## B4E2P4 cDNA FLJ58474, highly similar to Xaa-Pro aminopeptidase 1 in Homo sapiens

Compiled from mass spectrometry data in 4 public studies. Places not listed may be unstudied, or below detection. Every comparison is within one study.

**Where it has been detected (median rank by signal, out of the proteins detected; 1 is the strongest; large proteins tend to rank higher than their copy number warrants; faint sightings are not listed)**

- EBC-1 cells; rank 2100 of 7100 (1 study)
- RKO cells; rank 3800 of 7400 (1 study)
- GAMG cells; rank 4000 of 7400 (1 study)
- HaCaT cells; rank 4200 of 8400 (1 study)
- U-87 MG cells; rank 4000 of 7400 (1 study)
- PC-3 cells; rank 4100 of 7500 (2 studies, 3400 to 4800)
- HEK293 cells; rank 4700 of 8200 (1 study)
- A549 cells; rank 5100 of 8200 (1 study)
- HepG2 cells; rank 5200 of 7800 (1 study)
- MCF7 cells; rank 5600 of 8300 (1 study)

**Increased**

- day 12 of hepatogenic differentiation vs day 0 undifferentiated, in human induced pluripotent stem cells undergoing hepatogenic differentiation: 1.7-fold (n=4)